At3g12390 Nascent polypeptide-associated complex subunit alpha-like protein 1, Arabidopsis thaliana

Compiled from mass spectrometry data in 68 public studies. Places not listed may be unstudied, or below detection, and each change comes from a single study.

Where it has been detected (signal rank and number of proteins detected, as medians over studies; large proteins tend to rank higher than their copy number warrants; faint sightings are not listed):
  mature pollen; rank 220 of 3700 (1 study)
  cultured cells; rank 320 of 3500 (3 studies, 76 to 720)
  root; rank 410 of 4800 (7 studies, 130 to 4400)
  cell suspension culture; rank 460 of 4800 (1 study)
  seed; rank 300 of 1400 (3 studies, 220 to 460)
  leaf epidermis; rank 540 of 3700 (1 study)
  leaf epidermis (Arabidopsis thaliana with Fusarium graminearum); rank 540 of 3600 (1 study)
  seedling; rank 570 of 3900 (18 studies, middle half 460 to 840)
  dry seed; rank 510 of 2800 (1 study)
  whole plant; rank 670 of 4600 (5 studies, 250 to 1400)
  shoot; rank 660 of 4100 (6 studies, 140 to 4300)
  leaf; rank 610 of 2600 (13 studies, middle half 550 to 960)
  seedling (Arabidopsis thaliana with Actinacidiphila bryophytorum); rank 750 of 2400 (1 study)
  seedling (Arabidopsis thaliana with Actinacidiphila cocklensis); rank 800 of 2400 (1 study)
  embryo; rank 740 of 1900 (1 study)
  rosette; rank 1300 of 3800 (3 studies, 500 to 1600)

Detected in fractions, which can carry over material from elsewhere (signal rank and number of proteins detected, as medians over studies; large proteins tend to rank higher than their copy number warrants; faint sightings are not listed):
  germinating seed, heat-stable proteome; rank 54 of 490 (1 study)
  seedling, heat-stable proteome; rank 68 of 650 (1 study)
  leaf, membranes; rank 210 of 1500 (1 study)
  leaf, thylakoid membranes; rank 470 of 2000 (1 study)
  seed, monosomes; rank 890 of 6300 (1 study)
  cotyledon, soluble fraction; rank 520 of 1800 (1 study)
  hypocotyl, cytosol; rank 810 of 2900 (1 study)
  cell suspension culture, soluble fraction; rank 1800 of 6000 (1 study)

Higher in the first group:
  ciaf1-1 mutant vs wild type Col-0, in leaves of mature rosette of Arabidopsis thaliana: 1.5-fold (n=2)
  iron deficiency vs control, in rosette leaves of hydroponically grown Arabidopsis thaliana Col-0 plants: 1.6-fold (n=4)
  pNHP1 line vs wild type, in leaves of 28-day-old Arabidopsis thaliana plants: 1.5-fold (n=3)
  gnat7 knockout vs wild type, in rosette leaves of 7-week-old Arabidopsis thaliana Col-0 plants grown in short days: 1.5-fold (n=4)
  50 mM NaCl vs no added NaCl, in culture medium of Arabidopsis thaliana seedlings grown in liquid PNM medium: quantified only in plant 50 mM (n=3)

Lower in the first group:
  1 µM Br-2',3'-cAMP vs mock, 30 min, in Arabidopsis thaliana Col-0 seedlings grown in liquid culture: 2.1-fold (n=4)
  nitrogen starvation vs control with nitrogen, in atg7 knockout, in Arabidopsis thaliana plants: 1.6-fold (n=4)

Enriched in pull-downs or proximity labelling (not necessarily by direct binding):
  BIN2-YFP-TurboID vs YFP-YFP-TurboID proximity labeling, in transgenic Arabidopsis thaliana seedlings expressing TurboID fusions, grown 16 days on 14N or 15N medium: 3.3-fold (n=2)
  Turbo-FMT pull-down vs Turbo-YFP pull-down, in streptavidin pull-downs of biotinylated proteins from Arabidopsis thaliana seedlings: 2.3-fold (n=2)

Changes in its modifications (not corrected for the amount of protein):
  S36 phosphorylation (Q9LHG9): phosphate vs phosphite, in Arabidopsis thaliana suspension cell cultures: 3.3-fold lower (n=3)